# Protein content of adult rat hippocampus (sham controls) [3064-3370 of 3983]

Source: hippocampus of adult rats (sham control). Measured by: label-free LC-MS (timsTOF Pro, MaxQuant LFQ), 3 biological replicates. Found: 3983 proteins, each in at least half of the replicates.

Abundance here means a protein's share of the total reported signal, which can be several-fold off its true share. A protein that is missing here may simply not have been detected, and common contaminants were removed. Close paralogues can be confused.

| rank | symbol | accession | amount (ppm) | found in |
| --- | --- | --- | --- | --- |
| 3064 | Rasgrp1 | A0A8I6GLC0 | 9.3 | 3/3 |
| 3065 | Spryd7 | A0A8I5ZTJ5 | 9.3 | 3/3 |
| 3066 | Nras | A0A8L2QIP9 | 9.3 | 3/3 |
| 3067 | Khdrbs3 | F1LMN8 | 9.3 | 3/3 |
| 3068 | Mt2 | P04355 | 9.3 | 3/3 |
| 3069 | Grsf1 | F1LRK4 | 9.3 | 3/3 |
| 3070 | Trappc5 | B0BNE3 | 9.3 | 3/3 |
| 3071 | Lrrfip2 | A0A8I6A6N0 | 9.2 | 3/3 |
| 3072 | LOC499417 | A6JK80 | 9.2 | 3/3 |
| 3073 | Rab11fip2 | A0A8I6ASH5 | 9.2 | 3/3 |
| 3074 | Slc25a20 | F7F1T4 | 9.2 | 3/3 |
| 3075 | Tmsb15b2 | P97563 | 9.2 | 3/3 |
| 3076 | Fdx2 | D4A8N2 | 9.2 | 3/3 |
| 3077 | Pick1 | A6HSQ8 | 9.2 | 3/3 |
| 3078 | Lyrm7 | B4F7A1 | 9.2 | 3/3 |
| 3079 | B2m | A6HPR6 | 9.2 | 3/3 |
| 3080 | Macrod2 | A0A8I5ZYG2 | 9.2 | 3/3 |
| 3081 | Vps18 | F7F0E9 | 9.2 | 3/3 |
| 3082 | Q8CIN0 | Q8CIN0 | 9.1 | 3/3 |
| 3083 | Spock2 | A0A8I6AI26 | 9.1 | 3/3 |
| 3084 | rCG_37665 | A6JEV9 | 9 | 3/3 |
| 3085 | Trim23 | A0A8I6AIW0 | 9 | 3/3 |
| 3086 | Tamm41 | D3ZKT0 | 9 | 3/3 |
| 3087 | Gng13 | A6HD38 | 9 | 3/3 |
| 3088 | Mcee_predicted | A6JBL6 | 9 | 3/3 |
| 3089 | F8a1 | M0RDU0 | 9 | 3/3 |
| 3090 | Fxyd7 | P59649 | 9 | 3/3 |
| 3091 | MAST1 | A6IY60 | 9 | 3/3 |
| 3092 | Syt11 | A6J6A4 | 9 | 3/3 |
| 3093 | Nfu1 | A0A8I6ALI7 | 8.9 | 3/3 |
| 3094 | Rbsn | D3ZL11 | 8.9 | 3/3 |
| 3095 | Nenf | Q6IUR5 | 8.9 | 3/3 |
| 3096 | Iglon5 | F1LVR0 | 8.9 | 3/3 |
| 3097 | Trappc2l | B2RYU6 | 8.9 | 3/3 |
| 3098 | Dcun1d1_predicted | A6IHV9 | 8.9 | 3/3 |
| 3099 | Rmdn3 | M0R718 | 8.9 | 3/3 |
| 3100 | Slc4a3 | G3V8P8 | 8.9 | 3/3 |
| 3101 | Commd3 | Q6P9U3 | 8.9 | 3/3 |
| 3102 | Abl2 | A0A8I6GM88 | 8.9 | 3/3 |
| 3103 | Adgrb1 | C0HL12 | 8.9 | 3/3 |
| 3104 | Mical3 | A0A8I6AHY7 | 8.9 | 3/3 |
| 3105 | Hspbp1 | A6KNM8 | 8.9 | 3/3 |
| 3106 | Ncoa5 | A0A8I6AHM9 | 8.8 | 3/3 |
| 3107 | Snap23 | M0R4V3 | 8.8 | 3/3 |
| 3108 | Ppp2r2c | A0A8I6GCS7 | 8.8 | 3/3 |
| 3109 | LOC363009 | A6IFS6 | 8.8 | 3/3 |
| 3110 | Sec16a | A0A8I5ZPJ7 | 8.7 | 3/3 |
| 3111 | Pde12 | Q6TUH0 | 8.7 | 3/3 |
| 3112 | Pnn | A0A8I6AKS0 | 8.7 | 3/3 |
| 3113 | Pbxip1 | A0A8I6GM25 | 8.7 | 3/3 |
| 3114 | Aida | B1WBV1 | 8.7 | 3/3 |
| 3115 | Pdyn | F1M7S3 | 8.7 | 3/3 |
| 3116 | Creld1 | Q4V7F2 | 8.6 | 3/3 |
| 3117 | Tbcel | Q5PQJ7 | 8.6 | 3/3 |
| 3118 | Smu1 | A0A8I5YCN7 | 8.6 | 3/3 |
| 3119 | Vwa8 | A0A0G2K3W1 | 8.6 | 3/3 |
| 3120 | Gale | P18645 | 8.6 | 3/3 |
| 3121 | Actl6b | A0A0G2JW70 | 8.6 | 3/3 |
| 3122 | Hebp2_predicted | A6JPA3 | 8.6 | 3/3 |
| 3123 | rCG_47444 | A6HX30 | 8.6 | 3/3 |
| 3124 | Tmem109 | A0A8L2QIK0 | 8.6 | 3/3 |
| 3125 | Pcnp | A0A8I5ZNV8 | 8.6 | 3/3 |
| 3126 | Ythdf2 | B2GUU1 | 8.6 | 3/3 |
| 3127 | Coa3 | D3Z9I1 | 8.5 | 3/3 |
| 3128 | Adgrb3 | D4A831 | 8.5 | 3/3 |
| 3129 | Rab33b_predicted | A6JV70 | 8.5 | 3/3 |
| 3130 | Kank4 | D4A6X3 | 8.5 | 3/3 |
| 3131 | S100a4 | A6J6P7 | 8.5 | 3/3 |
| 3132 | Chd4 | A0A8I6ACF8 | 8.5 | 3/3 |
| 3133 | Ddi2 | A0A8J8Y1M0 | 8.5 | 3/3 |
| 3134 | Abcb7 | A0A0G2KAC7 | 8.5 | 3/3 |
| 3135 | Glb1 | A0A8I6G4Z3 | 8.5 | 3/3 |
| 3136 | Raph1 | A0A8I5ZU51 | 8.4 | 3/3 |
| 3137 | rCG_61689 | A6HBL7 | 8.4 | 3/3 |
| 3138 | Rad23a | A6IY71 | 8.4 | 3/3 |
| 3139 | Ccz1 | A0A140UHX9 | 8.4 | 3/3 |
| 3140 | Thnsl1 | E9PTK4 | 8.4 | 3/3 |
| 3141 | Cd151 | A0A8I6AQJ7 | 8.4 | 3/3 |
| 3142 | Mgrn1 | G3C8Z1 | 8.4 | 3/3 |
| 3143 | Cdc42ep1 | A1A5P0 | 8.4 | 3/3 |
| 3144 | Ube2q1 | F7FI50 | 8.4 | 3/3 |
| 3145 | Ppp1r11 | A6KR78 | 8.4 | 3/3 |
| 3146 | Cpped1 | Q66H71 | 8.4 | 3/3 |
| 3147 | rCG_21206 | A6J0Y9 | 8.4 | 3/3 |
| 3148 | Mtfr2 | A0A8I5Y6Z0 | 8.4 | 3/3 |
| 3149 | Rbks | D3ZVU4 | 8.3 | 3/3 |
| 3150 | Ccs | Q9JK72 | 8.3 | 3/3 |
| 3151 | Fam120c | A0A8I6A052 | 8.3 | 3/3 |
| 3152 | Tbc1d15 | F7EZ89 | 8.3 | 3/3 |
| 3153 | Pdzd11_predicted | A6IQ85 | 8.3 | 3/3 |
| 3154 | Mrps7 | A6HKP1 | 8.3 | 3/3 |
| 3155 | Map4k4_predicted | A6INM6 | 8.3 | 3/3 |
| 3156 | Mrps26 | Q9EPJ3 | 8.3 | 3/3 |
| 3157 | Rras | D3Z8L7 | 8.3 | 3/3 |
| 3158 | rCG_56817 | A6KS22 | 8.2 | 3/3 |
| 3159 | Pik3r1 | F1LNG5 | 8.2 | 3/3 |
| 3160 | Cd44 | A0JPL1 | 8.2 | 3/3 |
| 3161 | Hrpap20 | A6IIG9 | 8.2 | 3/3 |
| 3162 | Nacad | F1M6E5 | 8.2 | 3/3 |
| 3163 | Stt3b | Q7TQ74 | 8.1 | 3/3 |
| 3164 | rCG_34563 | A6HIX0 | 8.1 | 3/3 |
| 3165 | Pja2 | A6JRB0 | 8.1 | 3/3 |
| 3166 | rCG_26939 | A6HPT9 | 8.1 | 3/3 |
| 3167 | Abhd3 | D4A3D4 | 8 | 3/3 |
| 3168 | Smarca2 | A0A8I6ARN7 | 8 | 3/3 |
| 3169 | Ntrk3 | Q03351 | 8 | 3/3 |
| 3170 | Rbfox3 | A0A8I6AGR7 | 8 | 3/3 |
| 3171 | Chmp1b2 | A0A8I6AP66 | 8 | 3/3 |
| 3172 | Bola1 | Q06C60 | 7.9 | 3/3 |
| 3173 | Map2k2 | A6K8C5 | 7.9 | 3/3 |
| 3174 | Fntb | A0A8I5ZMQ9 | 7.9 | 3/3 |
| 3175 | Lamp2 | A6JMK4 | 7.9 | 3/3 |
| 3176 | Mrps27_predicted | A6I567 | 7.9 | 3/3 |
| 3177 | Nrxn2 | A0A8I5ZY56 | 7.9 | 3/3 |
| 3178 | Tsc1 | A6JTP4 | 7.9 | 3/3 |
| 3179 | Ddhd1 | A0A8I6ADX7 | 7.9 | 3/3 |
| 3180 | Vps37b_predicted | A6J118 | 7.9 | 3/3 |
| 3181 | Ptges2_predicted | A6JU62 | 7.9 | 3/3 |
| 3182 | Cox17 | Q76MV3 | 7.9 | 3/3 |
| 3183 | Tesc | A0A8I6AI44 | 7.8 | 3/3 |
| 3184 | Emc4 | D4A0W1 | 7.8 | 3/3 |
| 3185 | Clic1 | A0A8I6GG89 | 7.8 | 3/3 |
| 3186 | Ppp1r13b | A0A0G2KB61 | 7.8 | 3/3 |
| 3187 | Capg | A6IAC6 | 7.8 | 3/3 |
| 3188 | Clcn3 | A6KIS3 | 7.8 | 3/3 |
| 3189 | Chd9 | A0A096MIZ4 | 7.8 | 3/3 |
| 3190 | Vps37c | B5DFF4 | 7.8 | 3/3 |
| 3191 | rCG_24178 | A6KAP8 | 7.8 | 3/3 |
| 3192 | Vti1a | F1LT41 | 7.8 | 3/3 |
| 3193 | Tmem33 | A0A8I6AC11 | 7.8 | 3/3 |
| 3194 | Ndufaf2 | A0A0G2JZF6 | 7.8 | 3/3 |
| 3195 | Tmem106b | A0A8I6AL12 | 7.7 | 3/3 |
| 3196 | rCG_27500 | A6K730 | 7.7 | 3/3 |
| 3197 | Mtmr6 | D3ZC22 | 7.7 | 3/3 |
| 3198 | RGD1309765_predicted | A6JPL4 | 7.7 | 3/3 |
| 3199 | Hectd3 | F1LVZ9 | 7.7 | 3/3 |
| 3200 | Ranbp6 | D4A634 | 7.7 | 3/3 |
| 3201 | rCG_61008 | A6JJM1 | 7.7 | 3/3 |
| 3202 | NUBP2 | A6HCY0 | 7.7 | 3/3 |
| 3203 | rCG_56253 | A6IBA0 | 7.7 | 3/3 |
| 3204 | Ccdc43 | Q5BK07 | 7.6 | 3/3 |
| 3205 | AC139642.2 | F1M6L8 | 7.6 | 3/3 |
| 3206 | rCG_20307 | A6JGZ7 | 7.6 | 3/3 |
| 3207 | Rpl22l1 | A0A8I6GK43 | 7.6 | 3/3 |
| 3208 | Slc20a2 | A6IW69 | 7.6 | 3/3 |
| 3209 | Prr36 | D3ZUH5 | 7.6 | 3/3 |
| 3210 | Ephx2 | P80299 | 7.6 | 3/3 |
| 3211 | Ptn | A6IEP8 | 7.6 | 3/3 |
| 3212 | Ehbp1 | A0A8I5ZZB4 | 7.6 | 3/3 |
| 3213 | Exoc6b | A0A8I6APB7 | 7.6 | 3/3 |
| 3214 | Mmgt1 | A0A8I6ATW4 | 7.6 | 3/3 |
| 3215 | Cdc42bpa | A6JGG1 | 7.5 | 3/3 |
| 3216 | Phf5a | Q7TPJ6 | 7.5 | 3/3 |
| 3217 | Jup | P70565 | 7.5 | 3/3 |
| 3218 | rCG_20822 | A6JE69 | 7.5 | 3/3 |
| 3219 | Pls1 | A0A0G2QC04 | 7.5 | 3/3 |
| 3220 | Tle5 | A0A8I6ARX3 | 7.5 | 3/3 |
| 3221 | Arfip1 | A0A0G2JYA2 | 7.5 | 3/3 |
| 3222 | Mbnl1 | A0A8I5ZVU8 | 7.5 | 3/3 |
| 3223 | Zer1 | A0A8I6AWN9 | 7.5 | 3/3 |
| 3224 | Bag4 | A0A8I6AP78 | 7.5 | 3/3 |
| 3225 | Eif2b4 | A0A8I6AJA8 | 7.5 | 3/3 |
| 3226 | Rab9 | A6K2H8 | 7.5 | 3/3 |
| 3227 | Coq7 | Q63619 | 7.4 | 3/3 |
| 3228 | Sema4d | A0A096MJH1 | 7.4 | 3/3 |
| 3229 | Ppih | A0A8I6A6F0 | 7.4 | 3/3 |
| 3230 | RGD1310304_predicted | A6KB42 | 7.4 | 3/3 |
| 3231 | rCG_55575 | A6JQX9 | 7.4 | 3/3 |
| 3232 | RGD1559931_predicted | A6KFY0 | 7.4 | 3/3 |
| 3233 | Camsap1 | A0A0G2K5T1 | 7.4 | 3/3 |
| 3234 | Jagn1 | Q4KM64 | 7.4 | 3/3 |
| 3235 | Snrpel1 | D3ZSP1 | 7.4 | 3/3 |
| 3236 | Trappc9 | A0A8I6AB20 | 7.4 | 3/3 |
| 3237 | Trpv2 | Q9WUD2 | 7.3 | 3/3 |
| 3238 | Cyth1 | A0A0G2K9V4 | 7.3 | 3/3 |
| 3239 | Tfcp2 | G3V969 | 7.3 | 3/3 |
| 3240 | rCG_57351 | A6JP24 | 7.3 | 3/3 |
| 3241 | Pdlim4 | M0R4H5 | 7.3 | 3/3 |
| 3242 | Golga7b | F1M362 | 7.3 | 3/3 |
| 3243 | rCG_23949 | A6JWM6 | 7.3 | 3/3 |
| 3244 | Asphd2 | A6J258 | 7.3 | 3/3 |
| 3245 | Arhgef11 | A0A8I5ZXJ6 | 7.3 | 3/3 |
| 3246 | Aif1 | A6KTW0 | 7.3 | 3/3 |
| 3247 | Myl9 | B0BMS8 | 7.2 | 3/3 |
| 3248 | Nhlrc2 | A0A8I6APX7 | 7.2 | 3/3 |
| 3249 | Pip5k1a | A0A8I6AJ67 | 7.2 | 3/3 |
| 3250 | Wipf2 | A0A8I6AJB8 | 7.2 | 3/3 |
| 3251 | Hyi | F1LZJ4 | 7.2 | 3/3 |
| 3252 | RGD1306108 | A6IYA7 | 7.2 | 3/3 |
| 3253 | Ndufaf5 | B2GV71 | 7.2 | 3/3 |
| 3254 | Ago1 | A0A8I5Y871 | 7.2 | 3/3 |
| 3255 | Avl9 | A0A8I6A548 | 7.2 | 3/3 |
| 3256 | Scoc | A0A8I6AML3 | 7.2 | 3/3 |
| 3257 | AABR07039334.1 | A0A8I5ZSJ2 | 7.2 | 3/3 |
| 3258 | Ccdc32 | A6HPD7 | 7.2 | 3/3 |
| 3259 | Vps35l | Q5XI83 | 7.2 | 3/3 |
| 3260 | S100a6 | B2GVB1 | 7.2 | 3/3 |
| 3261 | Garnl1 | A6HBM7 | 7.2 | 3/3 |
| 3262 | RGD1359378 | A6HRX6 | 7.1 | 3/3 |
| 3263 | Sar1b | A6HE76 | 7.1 | 3/3 |
| 3264 | Diaph1 | A0A8I6A828 | 7.1 | 3/3 |
| 3265 | Mettl13 | A0A8I5ZV13 | 7.1 | 3/3 |
| 3266 | Hmgn2 | P18437 | 7.1 | 3/3 |
| 3267 | RGD1311732 | A6JQB0 | 7.1 | 3/3 |
| 3268 | Ubqln4_predicted | A6J690 | 7.1 | 3/3 |
| 3269 | Map4k3 | R9PXT4 | 7.1 | 3/3 |
| 3270 | Ube4b | F1M8V2 | 7.1 | 3/3 |
| 3271 | Yipf5 | A6J3I2 | 7.1 | 3/3 |
| 3272 | LOC299827 | A6IH00 | 7 | 3/3 |
| 3273 | Akap10 | A0A8I5ZZM1 | 7 | 3/3 |
| 3274 | Atg4b | A0A8I5ZQY4 | 7 | 3/3 |
| 3275 | Arfgef2 | A6JXH9 | 7 | 3/3 |
| 3276 | Ccm2 | A0A8I6B6E1 | 7 | 3/3 |
| 3277 | Pcoln3_predicted | A6IZW2 | 7 | 3/3 |
| 3278 | Atrn | A6HQB4 | 7 | 3/3 |
| 3279 | Exoc6 | A0A8I6ADF6 | 7 | 3/3 |
| 3280 | Gtpbp1 | D2XV59 | 6.9 | 3/3 |
| 3281 | Ppil1 | Q4KLI4 | 6.9 | 3/3 |
| 3282 | Naa10 | A0A8I5ZXS8 | 6.9 | 3/3 |
| 3283 | Tnfaip8l3 | A0A8I5ZYA0 | 6.9 | 3/3 |
| 3284 | Ica1 | A6IDY2 | 6.9 | 3/3 |
| 3285 | Pmch | A6IFM9 | 6.9 | 3/3 |
| 3286 | Sephs1 | A6JLZ8 | 6.9 | 3/3 |
| 3287 | Rabgef1_predicted | A6J0M6 | 6.9 | 3/3 |
| 3288 | RGD1306844 | A6JVX8 | 6.9 | 3/3 |
| 3289 | Vcam1 | A0A0G2K127 | 6.9 | 3/3 |
| 3290 | Arhgef17 | A0A0G2JXT9 | 6.9 | 2/3 |
| 3291 | Fundc2 | A0A8I6AFI8 | 6.9 | 3/3 |
| 3292 | rCG_63495 | A6HD02 | 6.8 | 3/3 |
| 3293 | Pcdh7 | F7FNT4 | 6.8 | 3/3 |
| 3294 | Tiam2 | D3ZMS5 | 6.8 | 3/3 |
| 3295 | RGD1561352_predicted | A6KNC3 | 6.8 | 3/3 |
| 3296 | Cfdp1 | A0A0G2K6H5 | 6.8 | 3/3 |
| 3297 | Ankrd34a | Q5BJT1 | 6.7 | 3/3 |
| 3298 | Sh2bpsm1 | A6I967 | 6.7 | 3/3 |
| 3299 | Pnpla8 | D3ZRC4 | 6.7 | 3/3 |
| 3300 | Gabra5 | A6KD37 | 6.7 | 3/3 |
| 3301 | RGD1560358_predicted | A6K464 | 6.7 | 3/3 |
| 3302 | Agap1 | A0A0G2K847 | 6.7 | 3/3 |
| 3303 | RGD1309710_predicted | A6HZJ3 | 6.7 | 3/3 |
| 3304 | Ppp4c | G3V8M5 | 6.7 | 3/3 |
| 3305 | Rilpl1 | A0A8I5ZUH1 | 6.7 | 3/3 |
| 3306 | Eif5a2 | G3V7J7 | 6.7 | 3/3 |
| 3307 | Tmem63b | A0A8I5ZKC7 | 6.7 | 3/3 |
| 3308 | Cbr3 | B2GV72 | 6.7 | 3/3 |
| 3309 | Rpl28 | Q642E2 | 6.7 | 3/3 |
| 3310 | Ift22 | A0A8L2ULM2 | 6.7 | 3/3 |
| 3311 | F3 | A6HVF1 | 6.7 | 3/3 |
| 3312 | Commd10 | A6IWY1 | 6.7 | 3/3 |
| 3313 | Timm22 | A6HGV6 | 6.6 | 3/3 |
| 3314 | Ubl7 | Q6AY24 | 6.6 | 3/3 |
| 3315 | Rab33a | D3ZCU8 | 6.6 | 3/3 |
| 3316 | Epha7 | A0A8L2Q443 | 6.6 | 3/3 |
| 3317 | Rpl34-ps1 | D4A4W9 | 6.6 | 3/3 |
| 3318 | RGD1560732_predicted | A6K3T1 | 6.6 | 3/3 |
| 3319 | Ctps2 | A0A8I5ZX96 | 6.6 | 3/3 |
| 3320 | Rin1 | M0R999 | 6.6 | 3/3 |
| 3321 | Gatad2b | A0A0G2JZR6 | 6.6 | 3/3 |
| 3322 | Hspb1 | G3V913 | 6.6 | 3/3 |
| 3323 | Hdhd3 | A6J7V3 | 6.6 | 3/3 |
| 3324 | Mark1 | O08678 | 6.5 | 3/3 |
| 3325 | LOC313535 | A6JZE0 | 6.5 | 3/3 |
| 3326 | Arl6ip2 | A6H9T0 | 6.5 | 3/3 |
| 3327 | Tsnax | Q9JHB5 | 6.5 | 3/3 |
| 3328 | Ncoa7 | A0A8I5XVX5 | 6.5 | 3/3 |
| 3329 | Stim1_predicted | A6I737 | 6.5 | 3/3 |
| 3330 | Magi1 | M0R8T1 | 6.5 | 3/3 |
| 3331 | Tbl1xr1 | D3ZNF4 | 6.5 | 3/3 |
| 3332 | Abcb1a | F7FKA8 | 6.5 | 3/3 |
| 3333 | Elmod1 | D3ZDJ3 | 6.5 | 3/3 |
| 3334 | Sparc | A0A8L2Q9I7 | 6.5 | 3/3 |
| 3335 | Edf1 | B0BNJ5 | 6.4 | 3/3 |
| 3336 | Spire1 | A0A8I6B5T2 | 6.4 | 3/3 |
| 3337 | Plrg1 | A6J5V3 | 6.4 | 3/3 |
| 3338 | Nucb2 | A6I8F2 | 6.4 | 3/3 |
| 3339 | Dhrs7 | D4A0T8 | 6.4 | 3/3 |
| 3340 | Akt1 | A0A8I6AD70 | 6.4 | 3/3 |
| 3341 | Eps8 | A0A8L2Q453 | 6.3 | 3/3 |
| 3342 | Slc25a25 | A0A8I6GFE3 | 6.3 | 3/3 |
| 3343 | Srp54 | A6HBL6 | 6.3 | 3/3 |
| 3344 | Reps2 | A0A8I6G7F0 | 6.3 | 3/3 |
| 3345 | Adi1 | Q562C9 | 6.3 | 3/3 |
| 3346 | Vps11_predicted | A6J3X6 | 6.3 | 3/3 |
| 3347 | ND2 | Q06QH5 | 6.3 | 3/3 |
| 3348 | Rps6ka5 | D3ZY17 | 6.3 | 3/3 |
| 3349 | Atpaf1 | D3ZY50 | 6.3 | 3/3 |
| 3350 | Wdr82 | A0A8I6AN51 | 6.3 | 3/3 |
| 3351 | Tkfc | A0A8I6AF41 | 6.3 | 3/3 |
| 3352 | Srsf6 | G3V6S8 | 6.3 | 3/3 |
| 3353 | C4a | F1LNM4 | 6.2 | 3/3 |
| 3354 | Lactb_predicted | A6KEZ7 | 6.2 | 3/3 |
| 3355 | Sh2d5 | A6ITG7 | 6.2 | 3/3 |
| 3356 | Brox | A0A8I6ACA4 | 6.2 | 3/3 |
| 3357 | Cul4a | A0A8I5ZQ39 | 6.2 | 3/3 |
| 3358 | Pgap1 | A6INZ9 | 6.2 | 3/3 |
| 3359 | Ddc | A0A8J8YSU9 | 6.2 | 3/3 |
| 3360 | Dyrk1a | A6KPW0 | 6.2 | 3/3 |
| 3361 | Igsf21 | A0A2U3UXS5 | 6.2 | 3/3 |
| 3362 | Cdkn1b | O35792 | 6.1 | 3/3 |
| 3363 | Selenof | A0A0G2KAY8 | 6.1 | 3/3 |
| 3364 | rCG_54570 | A6JB37 | 6.1 | 3/3 |
| 3365 | Ociad2 | A0A8I6AAT5 | 6.1 | 3/3 |
| 3366 | Nt5c3b | Q6AYP7 | 6.1 | 3/3 |
| 3367 | Dhtkd1 | A0A8L2UN65 | 6.1 | 3/3 |
| 3368 | rCG_38952 | A6KL49 | 6.1 | 3/3 |
| 3369 | rCG_22359 | A6INV4 | 6.1 | 3/3 |
| 3370 | Stx16 | A0A0G2K528 | 6.1 | 3/3 |